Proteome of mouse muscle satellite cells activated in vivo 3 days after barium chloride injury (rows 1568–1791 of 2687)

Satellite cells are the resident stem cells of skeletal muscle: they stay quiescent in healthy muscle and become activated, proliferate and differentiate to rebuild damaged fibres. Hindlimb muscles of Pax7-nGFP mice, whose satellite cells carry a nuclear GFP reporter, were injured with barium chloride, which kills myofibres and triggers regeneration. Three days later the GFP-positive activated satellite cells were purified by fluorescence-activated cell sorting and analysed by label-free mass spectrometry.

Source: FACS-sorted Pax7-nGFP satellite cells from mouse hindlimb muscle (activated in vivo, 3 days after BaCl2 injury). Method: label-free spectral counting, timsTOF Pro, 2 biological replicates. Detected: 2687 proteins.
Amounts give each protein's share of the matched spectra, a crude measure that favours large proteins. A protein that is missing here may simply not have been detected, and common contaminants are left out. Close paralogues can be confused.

1568. Acat2 – Acetyl-CoA acetyltransferase, cytosolic; 0.015%
1569. Rexo4 – RNA exonuclease 4; 0.015%
1570. Dclk1 – Serine/threonine-protein kinase DCLK1; 0.015%
1571. Alad – Delta-aminolevulinic acid dehydratase; 0.015%
1572. Nip7 – 60S ribosome subunit biogenesis protein NIP7 homolog; 0.015%
1573. Ddi2 – Protein DDI1 homolog 2; 0.015%
1574. Ptges2 – Prostaglandin E synthase 2; 0.014%
1575. Dnaaf5 – Dynein axonemal assembly factor 5; 0.014%
1576. Clasp1 – CLIP-associating protein 1; 0.014%
1577. Parva – Alpha-parvin; 0.014%
1578. Gmfb – Glia maturation factor beta; 0.014%
1579. Gtf2e1 – General transcription factor IIE subunit 1; 0.014%
1580. Plod3 – Multifunctional procollagen lysine hydroxylase and glycosyltransferase LH3; 0.014%
1581. Ccar1 – Cell division cycle and apoptosis regulator protein 1; 0.014%
1582. Cip2a – Protein CIP2A; 0.014%
1583. Urod – Uroporphyrinogen decarboxylase; 0.014%
1584. Slc16a1 – Monocarboxylate transporter 1; 0.014%
1585. Ppp2r5c – Serine/threonine-protein phosphatase 2A 56 kDa regulatory subunit gamma isoform; 0.014%
1586. Nol6 – Nucleolar protein 6; 0.014%
1587. Plcb3 – 1-phosphatidylinositol 4,5-bisphosphate phosphodiesterase beta-3; 0.014%
1588. Picalm – Phosphatidylinositol-binding clathrin assembly protein; 0.014%
1589. Mtr – Methionine synthase; 0.014%
1590. Nemf – Ribosome quality control complex subunit NEMF; 0.014%
1591. Syne3 – Nesprin-3; 0.014%
1592. Dnajb11 – DnaJ homolog subfamily B member 11; 0.014%
1593. Timm9 – Mitochondrial import inner membrane translocase subunit Tim9; 0.014%
1594. Ezh2 – Histone-lysine N-methyltransferase EZH2; 0.014%
1595. Rab6a – Ras-related protein Rab-6A; 0.014%
1596. Prp4k – Serine/threonine-protein kinase PRP4 homolog; 0.014%
1597. Mycbp – c-Myc-binding protein; 0.014%
1598. Elob – Elongin-B; 0.014%
1599. Ube2c – Ubiquitin-conjugating enzyme E2 C; 0.014%
1600. Rnps1 – RNA-binding protein with serine-rich domain 1; 0.014%
1601. Psmd8 – 26S proteasome non-ATPase regulatory subunit 8; 0.013%
1602. Armc6 – Armadillo repeat-containing protein 6; 0.013%
1603. Psme1 – Proteasome activator complex subunit 1; 0.013%
1604. Phpt1 – 14 kDa phosphohistidine phosphatase; 0.013%
1605. Ints4 – Integrator complex subunit 4; 0.013%
1606. Atl3 – Atlastin-3; 0.013%
1607. Aif1l – Allograft inflammatory factor 1-like; 0.013%
1608. Mtx1 – Metaxin-1; 0.013%
1609. Mob1b/Mob1a – MOB kinase activator 1B; 0.013%
1610. Srpk1 – SRSF protein kinase 1; 0.013%
1611. Mrpl11 – Large ribosomal subunit protein uL11m; 0.013%
1612. Ndufs4 – NADH dehydrogenase [ubiquinone] iron-sulfur protein 4, mitochondrial; 0.013%
1613. Atp2a1 – Sarcoplasmic/endoplasmic reticulum calcium ATPase 1; 0.013%
1614. Nudt21 – Cleavage and polyadenylation specificity factor subunit 5; 0.013%
1615. Nudcd2 – NudC domain-containing protein 2; 0.013%
1616. Ube2o – (E3-independent) E2 ubiquitin-conjugating enzyme UBE2O; 0.013%
1617. Sdhc – Succinate dehydrogenase cytochrome b560 subunit, mitochondrial; 0.013%
1618. Armcx3 – Armadillo repeat-containing X-linked protein 3; 0.013%
1619. Ppp3cb/Ppp3ca – Serine/threonine-protein phosphatase 2B catalytic subunit beta isoform; 0.013%
1620. Vps4b – Vacuolar protein sorting-associated protein 4B; 0.013%
1621. Pef1 – Peflin; 0.013%
1622. Emc1 – ER membrane protein complex subunit 1; 0.013%
1623. Ptpa – Serine/threonine-protein phosphatase 2A activator; 0.013%
1624. Polr1e – DNA-directed RNA polymerase I subunit RPA49; 0.013%
1625. Snx3 – Sorting nexin-3; 0.013%
1626. Cdk4 – Cyclin-dependent kinase 4; 0.013%
1627. Pfdn2 – Prefoldin subunit 2; 0.013%
1628. Ubqln4 – Ubiquilin-4; 0.013%
1629. Pwp1 – Periodic tryptophan protein 1 homolog; 0.013%
1630. Ube4b – Ubiquitin conjugation factor E4 B; 0.013%
1631. Ociad2 – OCIA domain-containing protein 2; 0.013%
1632. Exosc3 – Exosome complex component RRP40; 0.013%
1633. Pex19 – Peroxisomal biogenesis factor 19; 0.013%
1634. Xpo7 – Exportin-7; 0.013%
1635. Mrpl46 – Large ribosomal subunit protein mL46; 0.013%
1636. Ciao1 – Probable cytosolic iron-sulfur protein assembly protein CIAO1; 0.013%
1637. Tsfm – Elongation factor Ts, mitochondrial; 0.013%
1638. Dnajc10 – DnaJ homolog subfamily C member 10; 0.013%
1639. Arpc4 – Actin-related protein 2/3 complex subunit 4; 0.013%
1640. Denr – Density-regulated protein; 0.013%
1641. Cope – Coatomer subunit epsilon; 0.013%
1642. Ssr1 – Translocon-associated protein subunit alpha; 0.013%
1643. Acot9 – Acyl-coenzyme A thioesterase 9, mitochondrial; 0.013%
1644. Tbca – Tubulin-specific chaperone A; 0.013%
1645. Ssu72 – RNA polymerase II subunit A C-terminal domain phosphatase SSU72; 0.013%
1646. Ube2m – NEDD8-conjugating enzyme Ubc12; 0.013%
1647. Eif2b1 – Translation initiation factor eIF2B subunit alpha; 0.013%
1648. Ubxn7 – UBX domain-containing protein 7; 0.013%
1649. Ass1 – Argininosuccinate synthase; 0.013%
1650. Nup35 – Nucleoporin NUP35; 0.013%
1651. Myo1e – Unconventional myosin-Ie; 0.013%
1652. Dnajc9 – DnaJ homolog subfamily C member 9; 0.013%
1653. Dnajb4 – DnaJ homolog subfamily B member 4; 0.013%
1654. Copz1 – Coatomer subunit zeta-1; 0.013%
1655. Pgm3 – Phosphoacetylglucosamine mutase; 0.013%
1656. Mrpl37 – Large ribosomal subunit protein mL37; 0.013%
1657. Cbx1 – Chromobox protein homolog 1; 0.013%
1658. Uqcrh – Cytochrome b-c1 complex subunit 6, mitochondrial; 0.013%
1659. Ccdc22 – Coiled-coil domain-containing protein 22; 0.013%
1660. Raver1 – Ribonucleoprotein PTB-binding 1; 0.013%
1661. Pspc1 – Paraspeckle component 1; 0.013%
1662. Lrp1 – Prolow-density lipoprotein receptor-related protein 1; 0.013%
1663. Mcmbp – Mini-chromosome maintenance complex-binding protein; 0.013%
1664. Gatm – Glycine amidinotransferase, mitochondrial; 0.013%
1665. Psme2 – Proteasome activator complex subunit 2; 0.013%
1666. Timm10b – Mitochondrial import inner membrane translocase subunit Tim10 B; 0.013%
1667. Yars2 – Tyrosine--tRNA ligase, mitochondrial; 0.013%
1668. Pold2 – DNA polymerase delta subunit 2; 0.013%
1669. Lcp1 – Plastin-2; 0.013%
1670. Arih1 – E3 ubiquitin-protein ligase ARIH1; 0.013%
1671. Papss1 – Bifunctional 3'-phosphoadenosine 5'-phosphosulfate synthase 1; 0.013%
1672. Csnk1a1 – Casein kinase I isoform alpha; 0.012%
1673. Cpsf7 – Cleavage and polyadenylation specificity factor subunit 7; 0.012%
1674. Cdk2 – Cyclin-dependent kinase 2; 0.012%
1675. Kgd4 – Alpha-ketoglutarate dehydrogenase component 4; 0.012%
1676. Arf6 – ADP-ribosylation factor 6; 0.012%
1677. Utp3 – Something about silencing protein 10; 0.012%
1678. Supv3l1 – ATP-dependent RNA helicase SUPV3L1, mitochondrial; 0.012%
1679. Ptgr1 – Prostaglandin reductase 1; 0.012%
1680. Oxsr1 – Serine/threonine-protein kinase OSR1; 0.012%
1681. Mrpl47 – Large ribosomal subunit protein uL29m; 0.012%
1682. Exosc5 – Exosome complex component RRP46; 0.012%
1683. Timm8b – Mitochondrial import inner membrane translocase subunit Tim8 B; 0.012%
1684. Cstf2 – Cleavage stimulation factor subunit 2; 0.012%
1685. Polr2h – DNA-directed RNA polymerases I, II, and III subunit RPABC3; 0.012%
1686. Nob1 – RNA-binding protein NOB1; 0.012%
1687. Dhrs7b – Dehydrogenase/reductase SDR family member 7B; 0.012%
1688. Mrpl40 – Large ribosomal subunit protein mL40; 0.012%
1689. Ppme1 – Protein phosphatase methylesterase 1; 0.012%
1690. Chchd2 – Coiled-coil-helix-coiled-coil-helix domain-containing protein 2; 0.012%
1691. Nup43 – Nucleoporin Nup43; 0.012%
1692. Suz12 – Polycomb protein Suz12; 0.012%
1693. Mrps7 – Small ribosomal subunit protein uS7m; 0.012%
1694. Ndufs6 – NADH dehydrogenase [ubiquinone] iron-sulfur protein 6, mitochondrial; 0.012%
1695. Cap2 – Adenylyl cyclase-associated protein 2; 0.012%
1696. Sltm – SAFB-like transcription modulator; 0.012%
1697. Dynlt1 – Dynein light chain Tctex-type 1; 0.012%
1698. Smyd5 – Protein-lysine N-trimethyltransferase SMYD5; 0.012%
1699. Hccs – Holocytochrome c-type synthase; 0.012%
1700. Dynll1 – Dynein light chain 1, cytoplasmic; 0.012%
1701. Soat1 – Sterol O-acyltransferase 1; 0.012%
1702. Mpi – Mannose-6-phosphate isomerase; 0.012%
1703. Bccip – BRCA2 and CDKN1A-interacting protein; 0.012%
1704. Luc7l – Putative RNA-binding protein Luc7-like 1; 0.012%
1705. Znf22 – Zinc finger protein 22; 0.012%
1706. Bcl2l13 – Bcl-2-like protein 13; 0.012%
1707. Ndufa5 – NADH dehydrogenase [ubiquinone] 1 alpha subcomplex subunit 5; 0.012%
1708. Runx1 – Runt-related transcription factor 1; 0.012%
1709. Pus10 – tRNA pseudouridine synthase Pus10; 0.012%
1710. Atp6v1e1 – V-type proton ATPase subunit E 1; 0.012%
1711. S100a11 – Protein S100-A11; 0.012%
1712. Ash2l – Set1/Ash2 histone methyltransferase complex subunit ASH2; 0.012%
1713. Pbk – Lymphokine-activated killer T-cell-originated protein kinase; 0.012%
1714. Prpf38b – Pre-mRNA-splicing factor 38B; 0.012%
1715. Rabggta – Geranylgeranyl transferase type-2 subunit alpha; 0.012%
1716. Cwf19l1 – CWF19-like protein 1; 0.012%
1717. Bola2 – BolA-like protein 2; 0.012%
1718. Tln2 – Talin-2; 0.012%
1719. Ntmt1 – N-terminal Xaa-Pro-Lys N-methyltransferase 1; 0.012%
1720. Cfb – Complement factor B; 0.012%
1721. Scamp3 – Secretory carrier-associated membrane protein 3; 0.012%
1722. Ddx20 – Probable ATP-dependent RNA helicase DDX20; 0.012%
1723. Selenof – Selenoprotein F; 0.012%
1724. Map2k4 – Dual specificity mitogen-activated protein kinase kinase 4; 0.012%
1725. Kif2c – Kinesin-like protein KIF2C; 0.012%
1726. Sec22b – Vesicle-trafficking protein SEC22b; 0.012%
1727. Saal1 – Protein SAAL1; 0.012%
1728. Rnf40 – E3 ubiquitin-protein ligase BRE1B; 0.012%
1729. Ndufa12 – NADH dehydrogenase [ubiquinone] 1 alpha subcomplex subunit 12; 0.012%
1730. Pigs – GPI-anchor transamidase component PIGS; 0.012%
1731. Ero1a – ERO1-like protein alpha; 0.012%
1732. Mrps35 – Small ribosomal subunit protein mS35; 0.012%
1733. Parn – Poly(A)-specific ribonuclease PARN; 0.012%
1734. Ndc1 – Nucleoporin NDC1; 0.012%
1735. Surf4 – Surfeit locus protein 4; 0.012%
1736. Vapb – Vesicle-associated membrane protein-associated protein B; 0.012%
1737. Uqcrq – Cytochrome b-c1 complex subunit 8; 0.012%
1738. Lamp1 – Lysosome-associated membrane glycoprotein 1; 0.012%
1739. Ufd1 – Ubiquitin recognition factor in ER-associated degradation protein 1; 0.012%
1740. Wdr82 – WD repeat-containing protein 82; 0.012%
1741. Fermt2 – Fermitin family homolog 2; 0.012%
1742. Apool – MICOS complex subunit Mic27; 0.012%
1743. Cep170 – Centrosomal protein of 170 kDa; 0.012%
1744. Lsg1 – Large subunit GTPase 1 homolog; 0.012%
1745. Plxnb2 – Plexin-B2; 0.012%
1746. Exosc8 – Exosome complex component RRP43; 0.012%
1747. Atp5mk – ATP synthase F(0) complex subunit k, mitochondrial; 0.012%
1748. Rab34 – Ras-related protein Rab-34; 0.012%
1749. Hibch – 3-hydroxyisobutyryl-CoA hydrolase, mitochondrial; 0.012%
1750. Cers2 – Ceramide synthase 2; 0.012%
1751. Faf1 – FAS-associated factor 1; 0.012%
1752. P4ha1 – Prolyl 4-hydroxylase subunit alpha-1; 0.012%
1753. Plxna1 – Plexin-A1; 0.012%
1754. RO60 – RNA-binding protein Ro60; 0.012%
1755. Cnot9 – CCR4-NOT transcription complex subunit 9; 0.012%
1756. Aqr – RNA helicase aquarius; 0.012%
1757. Psmd9 – 26S proteasome non-ATPase regulatory subunit 9; 0.012%
1758. Mrpl21 – Large ribosomal subunit protein bL21m; 0.012%
1759. Mrps2 – Small ribosomal subunit protein uS2m; 0.012%
1760. Imp3 – U3 small nucleolar ribonucleoprotein protein IMP3; 0.012%
1761. Mrps30 – Large ribosomal subunit protein mL65; 0.012%
1762. Ptrh2 – Peptidyl-tRNA hydrolase 2, mitochondrial; 0.012%
1763. Zcchc8 – Zinc finger CCHC domain-containing protein 8; 0.012%
1764. Prpf3 – U4/U6 small nuclear ribonucleoprotein Prp3; 0.012%
1765. Ddx49 – Probable ATP-dependent RNA helicase DDX49; 0.011%
1766. Abracl – Costars family protein ABRACL; 0.011%
1767. Smarcb1 – SWI/SNF-related matrix-associated actin-dependent regulator of chromatin subfamily B member 1; 0.011%
1768. Q9D937 – Uncharacterized protein C11orf98 homolog; 0.011%
1769. Rbm10 – RNA-binding protein 10; 0.011%
1770. Myl11 – Myosin regulatory light chain 11; 0.011%
1771. Hip1 – Huntingtin-interacting protein 1; 0.011%
1772. Bcap31 – B-cell receptor-associated protein 31; 0.011%
1773. Sf3a2 – Splicing factor 3A subunit 2; 0.011%
1774. Gtf2b – Transcription initiation factor IIB; 0.011%
1775. Arl2 – ADP-ribosylation factor-like protein 2; 0.011%
1776. Mrps26 – Small ribosomal subunit protein mS26; 0.011%
1777. Gnai3 – Guanine nucleotide-binding protein G(i) subunit alpha-3; 0.011%
1778. Rbm12 – RNA-binding protein 12; 0.011%
1779. Rnpep – Aminopeptidase B; 0.011%
1780. Nif3l1 – NIF3-like protein 1; 0.011%
1781. Mt2 – Metallothionein-2; 0.011%
1782. Znrd2 – Protein ZNRD2; 0.011%
1783. Dcun1d5 – DCN1-like protein 5; 0.011%
1784. Rps29 – Small ribosomal subunit protein uS14; 0.011%
1785. Pigk – GPI-anchor transamidase; 0.011%
1786. Polr2e – DNA-directed RNA polymerases I, II, and III subunit RPABC1; 0.011%
1787. Ddx31 – ATP-dependent DNA helicase DDX31; 0.011%
1788. Spcs3 – Signal peptidase complex subunit 3; 0.011%
1789. Nmd3 – 60S ribosomal export protein NMD3; 0.011%
1790. Gcsh – Glycine cleavage system H protein, mitochondrial; 0.011%
1791. Chmp4b – Charged multivesicular body protein 4b; 0.011%